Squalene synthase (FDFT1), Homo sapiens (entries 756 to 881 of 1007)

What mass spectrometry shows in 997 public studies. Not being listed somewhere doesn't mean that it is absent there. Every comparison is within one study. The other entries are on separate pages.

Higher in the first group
* acidic pH 6.4 vs pH 7.4, both in hypoxia, in human SW1222 colorectal cancer cells: 1.9-fold (n=3)
* GPX1 shRNA knockdown vs non-targeting control shRNA, in human T-5H-FC#1 myxoid liposarcoma model cells transduced with lentiviral shRNA, grown as adherent monolayer cultures: 1.6-fold (n=3)
* OPE mixture 1:20,000 vs vehicle, in human THP-1 macrophages: 1.6-fold (n=3)
* 2% DMSO vs N2B27 medium without DMSO, in human naive pluripotent stem cells differentiated in 2D culture toward trophectoderm: 2.3-fold
* 1 µM L41 (72 h) vs untreated, in human U251 glioblastoma cells: 3.1-fold (n=3)
* 1 µM ALGERNON (72 h) vs untreated, in human U251 glioblastoma cells: 5-fold (n=3)
* 32 °C vs 37 °C in CPSF6 knockdown cells, in human U-2 OS osteosarcoma cells: 1.6-fold (n=4)
* 1 nM R1881 for 14 h vs DMSO, in human VCaP prostate cancer cells after 2 days in hormone-deprived medium: 2.3-fold (n=3)
* 1 nM R1881 for 28 h vs DMSO, in human VCaP prostate cancer cells after 2 days in hormone-deprived medium: 2.7-fold (n=3)

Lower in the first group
* 6 Gy irradiation (48 h) vs untreated, in PBRM1 knockout cells, in human 1BR3-hTERT immortalized fibroblasts: 1.4-fold (n=2)
* ITM2B knockdown vs control, in migrasomes purified from human 786-O renal carcinoma cells: 1.6-fold (n=3)
* riboflavin-deficient vs 1 µM riboflavin medium, 144 h, in human A375 melanoma cells: 2.2-fold (n=5)
* CR-1-31-B (10 nM, 36 h) vs DMSO, in human A375 melanoma cells: 1.9-fold (n=4)
* RTCB knockout vs non-targeting control, both pre-treated with interferon alpha, in human A549 lung adenocarcinoma cells pre-treated with interferon alpha: 2.5-fold (n=4)
* SARS-CoV-2 infection (24 h) vs mock, in human A549-ACE2 cells: 1.7-fold (n=4)
* tubercidin vs DMSO, SARS-CoV infected, in human A549-ACE2 cells: 1.7-fold (n=4)
* tubercidin vs DMSO, SARS-CoV-2 infected, in human A549-ACE2 cells: 1.8-fold (n=4)
* SARS-CoV-2 infection (24 h) vs uninfected, in human A549-ACE2 cells: 1.7-fold (n=2)
* LPS (24 h) vs untreated, in differentiated polarized monolayers of human ARPE-19 cells: 1.4-fold (n=3)
* 24 h after induction vs uninduced, both DMSO vehicle, in chromatin fraction of human BLaER1 cells: 1.5-fold (n=3)
* c9+FTLD-TDP vs healthy control, in brain tissue from human donors: 1.6-fold (n=10)
* 100 uM morphine (48 h) vs untreated, in primary human brain microvascular endothelial cells cultured in vitro: 4.6-fold (n=3)
* 100 µM paraquat (24 h) vs untreated, in primary human brain microvascular endothelial cells expanded in culture: 1.9-fold (n=3)
* BT-549 triple-negative breast cancer cells vs non-tumorigenic MCF-10A cells, in human BT-549 breast cancer cells vs human MCF-10A breast epithelial cells: 2-fold (n=9)
* SARS-CoV-2 infection (24 h) vs mock, in human Calu-3 cells: 1.5-fold (n=3)
* hESC-macrophage engraftment vs no macrophages, day 3, in engineered cardiac microtissues from human embryonic stem cell-derived cardiomyocytes and fibroblasts: 2-fold (n=7)
* TWS119 (7 µmol/L) vs DMSO, in chronically stimulated human primary CD8+ T cells expanded in culture: 1.9-fold (n=3)
* day 70 vs day 0 of differentiation, in human cerebral organoids derived from stem cells: 1.6-fold (n=4)
* day 120 vs day 0 of differentiation, in human cerebral organoids derived from stem cells: 2.1-fold (n=4)
* doxycycline-induced EWSR1-ERG knockdown vs untreated, in human CHLA-25 Ewing sarcoma cells with doxycycline-inducible EWSR1-ERG shRNA: 1.7-fold (n=3)
* cortical organoids (IDMA medium) vs undifferentiated iPSCs, in 10-week cortical organoids differentiated from human induced pluripotent stem cells vs human induced pluripotent stem cells (UCLiOO017-A-1 line): 5.6-fold (n=3)
* cortical organoids (BrainPhys medium) vs undifferentiated iPSCs, in 10-week cortical organoids differentiated from human induced pluripotent stem cells vs human induced pluripotent stem cells (UCLiOO017-A-1 line): 38-fold (n=3)
* PIM3 overexpression vs empty vector control, in stably transduced human cultured cells: 1.9-fold (n=3)
* 17-AAG vs DMSO, in wild-type cells, in human cultured cell line: 1.8-fold (n=3)
* 17-AAG vs DMSO, in CHIP knockout cells, in human cultured cell line: 1.8-fold (n=3)
* Torin vs DMSO, in cultured human cells (FamC set): 2.6-fold (n=4)
* Torin plus CK2 inhibitor vs Torin alone, in cultured human cells (FamC set): 1.9-fold (n=4)
* Torin vs DMSO, in cultured human cells (FamB set): 2-fold (n=4)
* Torin plus CK2 inhibitor vs Torin alone, in cultured human cells (FamB set): 2.2-fold (n=4)
* FBL knockdown vs scrambled control, 48 h, in cultured human cells: 1.5-fold (n=3)
* FBL knockdown vs scrambled control, 96 h, in cultured human cells: 1.7-fold (n=3)
* cysteine vs untreated, in human cultured cells: 2.1-fold (n=3)
* DTT vs no DTT, both with PDGF, in human dermal fibroblasts: 2-fold (n=3)
* 14 days of differentiation (PBS) vs undifferentiated, in human neural stem cells differentiated in culture for 14 days vs human neural stem cells in culture: 2.3-fold (n=3)
* 30 days of differentiation vs undifferentiated stem cells, in human neocortex-derived neuroepithelial stem cell cultures: 9.6-fold (n=3)
* 60 days of differentiation vs undifferentiated stem cells, in human neocortex-derived neuroepithelial stem cell cultures: 7.9-fold (n=3)
* 90 days of differentiation vs undifferentiated stem cells, in human neocortex-derived neuroepithelial stem cell cultures: 9.1-fold (n=3)
* 120 days of differentiation vs undifferentiated stem cells, in human neocortex-derived neuroepithelial stem cell cultures: 8.4-fold (n=2)
* GC7 vs untreated, in human DU145 prostate cancer cells: 1.5-fold (n=3)
* embryoid bodies vs iPSCs, in embryoid bodies differentiated from human hi12 iPSCs vs human hi12 induced pluripotent stem cells: 2-fold (n=3)
* embryoid body differentiation vs undifferentiated stem cells, in embryoid bodies differentiated from human H9 embryonic stem cells vs human H9 embryonic stem cells: 2-fold (n=3)
* embryoid body differentiation vs undifferentiated stem cells, in embryoid bodies differentiated from human HS980 embryonic stem cells vs human HS980 embryonic stem cells: 2.3-fold (n=3)
* polychromatophilic stage vs late basophilic stage, in FACS-sorted erythroid cells from in vitro differentiation of human CD34+ hematopoietic stem and progenitor cells: 2.1-fold (n=4)
* doxycycline-induced EWSR1-ERG knockdown vs untreated, in human EW-3 Ewing sarcoma cells with doxycycline-inducible EWSR1-ERG shRNA: 1.9-fold (n=3)
* HSV-1 infection 36 h vs 0 h, in human gingival fibroblasts cultured in vitro: 1.5-fold (n=3)
* HSV-1 infection 48 h vs 0 h, in human gingival fibroblasts cultured in vitro: 1.8-fold (n=3)
* HSV-1 infection 72 h vs 0 h, in human gingival fibroblasts cultured in vitro: 1.7-fold (n=3)
* YRDC knockdown vs control knockdown, both in high threonine medium, in human GSC456 glioblastoma stem cells: 1.9-fold (n=4)
* hydrocortisone (2.75 µM, 48 h) vs vehicle, in human H1944 lung adenocarcinoma cells grown after hormone deprivation: 1.7-fold (n=3)
* gefitinib-resistant HCC827/GR vs parental HCC827, in human HCC827 lung adenocarcinoma cells: 4.4-fold (n=3)
* TGFB1 (10 ng/mL, 48 h) vs untreated, in human HCCLM3 hepatocellular carcinoma cells: 2.1-fold (n=3)
* MRPS27 knockout vs wild type, in human HEK293 cells: quantified only in wild-type (n=4)
* BI03058451 (1 µM, 24 h) vs DMSO, in human HEK293 cells: 1.4-fold (n=3)
* cycloheximide (100 µg/ml, 24 h) vs DMSO, in human HEK293 cells: 1.5-fold (n=3)
* CC-885 (1 µM, 24 h) vs DMSO, in human HEK293 cells: 1.4-fold (n=3)
* MFN2 knockout vs wild type, in human HEK293 cells: 1.5-fold (n=5)
* COX6B1 knockout vs wild type, in human HEK293 cells: 1.6-fold (n=3)
* hypoxia (1% O2, 1 week) vs normoxia (21% O2), in human HEK293 wild-type cells: 2.2-fold (n=3)
* doxycycline-induced AFG3L2 E408Q vs uninduced (DMSO), in human HEK cells with inducible His-tagged AFG3L2: 1.5-fold (n=5)
* doxycycline-induced SPG7 E409Q vs uninduced (DMSO), in human HEK cells with inducible His-tagged SPG7: 2.9-fold (n=5)
* chronic heat stress 39 °C for 1 day vs 37 °C, Hsp90α knockout, in human HEK293T cells: 2-fold (n=3)
* chronic heat stress 39 °C for 4 days vs 37 °C, Hsp90α knockout, in human HEK293T cells: 2-fold (n=3)
* chronic heat stress 39 °C for 1 day vs 37 °C, Hsp90β knockout, in human HEK293T cells: 1.7-fold (n=3)
* chronic heat stress 39 °C for 4 days vs 37 °C, Hsp90β knockout, in human HEK293T cells: 3-fold (n=3)
* DMAC1 knockout vs wild type, in human HEK293T cells: 1.9-fold (n=3)
* day 12 of hepatogenic differentiation vs day 0 undifferentiated, in human induced pluripotent stem cells undergoing hepatogenic differentiation: 2.6-fold (n=4)
* day 12 of HC3X differentiation vs day 0 undifferentiated, in human induced pluripotent stem cells undergoing hepatogenic differentiation: 2.9-fold (n=4)
* day 20 of HC3X differentiation vs day 0 undifferentiated, in human induced pluripotent stem cells undergoing hepatogenic differentiation: 1.9-fold (n=4)
* PRMT6 knockout vs none, both in JMJD5 knockout cells, in human HepG2 cells: 1.7-fold (n=3)
* MVA infection with cytosine arabinoside (18 h) vs mock-infected, in human HFFF-TERT telomerase-immortalised foreskin fibroblasts: 2-fold (n=2)
* sodium butyrate (0.5 mM, 5 days) vs undifferentiated, in human HL-60 clone 15 cells: 4.9-fold (n=4)
* sodium butyrate plus IL-5 (5 days) vs undifferentiated, in human HL-60 clone 15 cells: 5.1-fold (n=4)
* narciclasine (24 h) vs DMSO, in human HMC3 microglial cells: 2.1-fold (n=3)
* PSTK knockout vs wild type, in human HT-1080 cells: 2.1-fold (n=5)
* PHD2 and GSTP1 double knockout vs control, in human HT29 colorectal cancer cells: 3.5-fold (n=3)
* 25 µM mitragynine (24 h) vs DMSO vehicle, in human HT-29 colorectal adenocarcinoma cells: 1.9-fold (n=5)
* dengue virus 2 infection vs mock, in empty-vector control cells, in human Huh7.5 hepatoma cells transduced with lentivirus: 2.2-fold (n=5)
* replicative senescent vs proliferative, in NP-40-insoluble fraction of human IMR90 lung fibroblasts: 1.7-fold (n=4)
* replicative senescent vs proliferative, both ATP-supplemented, in NP-40-insoluble fraction of human IMR90 lung fibroblasts: 1.7-fold (n=4)
* replicative senescent vs proliferative, in total lysate of human IMR90 lung fibroblasts: 1.6-fold (n=4)
* DMAG-17 (3 days) vs untreated, in proliferative early-passage human IMR90 lung fibroblasts: 5.3-fold (n=3)
* hydrogen peroxide (2 h, lysed 24 h later) vs untreated, in proliferative early-passage human IMR90 lung fibroblasts: 3-fold (n=3)
* induced hepatocytes vs iPSCs, both control, in induced hepatocytes differentiated from human iPSCs in culture vs human induced pluripotent stem cells: 2.6-fold (n=5)
* Ngn2-induced neurons (18 days) vs hiPSCs, in human hiPSC-derived Ngn2-induced neurons vs human hiPSCs: 4.8-fold (n=2)
* day 1 vs day 0 of neuronal differentiation, in H9 human embryonic stem cells differentiating into induced neurons by NGN2 induction: 1.4-fold (n=2)
* day 2 vs day 0 of neuronal differentiation, in H9 human embryonic stem cells differentiating into induced neurons by NGN2 induction: 1.6-fold (n=2)
* day 4 vs day 0 of neuronal differentiation, in H9 human embryonic stem cells differentiating into induced neurons by NGN2 induction: 3.8-fold (n=2)
* day 6 vs day 0 of neuronal differentiation, in H9 human embryonic stem cells differentiating into induced neurons by NGN2 induction: 2.9-fold (n=2); this study has 3 more such comparisons
* 9 days of differentiation vs undifferentiated iPSCs, in human iPSC-derived NGN2-induced glial-free excitatory neurons (igNeurons) differentiated from iPSCs: 3-fold (n=3)
* day 15 vs day 9 of differentiation, in human iPSC-derived NGN2-induced glial-free excitatory neurons (igNeurons) differentiated from iPSCs: 1.7-fold (n=3)
* day 40 neurons vs undifferentiated iPSCs, in human iPSC-derived NGN2-induced glial-free excitatory neurons (igNeurons) differentiated from iPSCs: 4.1-fold (n=3)
* day 7 of neuronal induction vs undifferentiated iPSCs, in human iPSC-derived cells carrying doxycycline-inducible NGN2, cultured feeder-free: 2.4-fold (n=3)
* day 14 of neuronal induction vs undifferentiated iPSCs, in human iPSC-derived cells carrying doxycycline-inducible NGN2, cultured feeder-free: 2.2-fold (n=3)
* pro-fibrotic conditions (no bFGF, higher seeding density) vs control (bFGF), in decellularized extracellular matrix deposited by iPSC-derived cardiac fibroblasts: 3.8-fold (n=3)
* day 60 vs day 5 of maturation, wild type, in human iPSC-derived cardiomyocytes: 3.8-fold (n=3)
* day 60 vs day 5 of maturation, cTnC D65A mutant, in human iPSC-derived cardiomyocytes: 2.7-fold (n=3)
* iPSC-derived endothelial cells (day 21) vs undifferentiated iPSCs, in human iPSC-derived endothelial cells vs human induced pluripotent stem cells: 6-fold (n=3)
* day 3 of neuronal differentiation vs undifferentiated iPSCs, in human KOLF2.1J iPSCs differentiated into neurons in culture: 1.9-fold (n=5)
* day 10 of neuronal differentiation vs undifferentiated iPSCs, in human KOLF2.1J iPSCs differentiated into neurons in culture: 2.2-fold (n=5)
* day 14 of neuronal differentiation vs undifferentiated iPSCs, in human KOLF2.1J iPSCs differentiated into neurons in culture: 3.3-fold (n=5)
* day 21 of neuronal differentiation vs undifferentiated iPSCs, in human KOLF2.1J iPSCs differentiated into neurons in culture: 2.4-fold (n=5)
* day 28 of neuronal differentiation vs undifferentiated iPSCs, in human KOLF2.1J iPSCs differentiated into neurons in culture: 2.6-fold (n=5)
* basal-out suspension culture vs Matrigel culture, both in differentiation medium for 6 days, in human jejunal enteroids derived from adult stem cells: 1.8-fold (n=4)
* apical-out suspension culture vs Matrigel culture, both in differentiation medium for 6 days, in human jejunal enteroids derived from adult stem cells: 10-fold (n=4)
* CTL019 CAR-T cells (3 days) vs no CAR-T cells, non-targeting control, in human JeKo-1 mantle cell lymphoma cells with CRISPR activation: 2-fold (n=3)
* erdafitinib-resistant vs parental, in human JMSU1 bladder cancer cells: 2.4-fold (n=3)
* chronic BRAF-inhibitor resistant vs parental, both DMSO-treated, in human K029A melanoma cells: 5.9-fold (n=3)
* pitavastatin (24 h) vs DMSO, in LacZ-expressing cells, in chronically BRAF-inhibitor adapted human K029A melanoma cells: 1.4-fold (n=3)
* PMA vs untreated, in SNORD127-inactivated cells, in human K562 cells with SNORD127 gene inactivated: 1.7-fold (n=3)
* PMA vs untreated, in SNORD98-inactivated cells, in human K562 cells with SNORD98 gene inactivated: 2-fold (n=4)
* PMA vs untreated, in SNORD91A-inactivated cells, in human K562 cells with SNORD91A gene inactivated: 2.8-fold (n=4)
* MYLIP knockdown vs non-targeting control, in lysosomes isolated by Lyso-IP from human K562 CRISPRi cells (total lysosomal extract): 6.2-fold (n=3)
* bicalutamide-resistant vs parental, in human LNCaP prostate cancer cells grown as 3D organoids in matrix: 2.2-fold (n=4)
* apalutamide-resistant vs parental, in human LNCaP prostate cancer cells grown as 3D organoids in matrix: 1.9-fold (n=4)
* compound T (48 h) vs DMSO, in human LNCaP cells: 5.1-fold (n=3)
* human plasma-like medium vs conventional DMEM, both in 2D culture, in human MCF-7 breast cancer cells: 2-fold (n=4)